# Staphylococcus aureus SAOUHSC_02629 (Quinolone resistance protein NorB)

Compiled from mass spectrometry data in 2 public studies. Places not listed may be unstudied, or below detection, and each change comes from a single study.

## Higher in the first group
Staphylococcus aureus USA300 JE2 strains grown in Mueller-Hinton broth | monensin-resistant mutant 3 vs susceptible parent strain | 1.5× (n=2)
Staphylococcus aureus USA300 JE2 strains grown in Mueller-Hinton broth | monensin-resistant mutant 4 vs susceptible parent strain | 1.7× (n=2)

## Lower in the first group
ciprofloxacin-sensitive Staphylococcus aureus (strain NCTC 8325 background) | A549 cell infection environment vs TSB medium | 1.7× (n=3)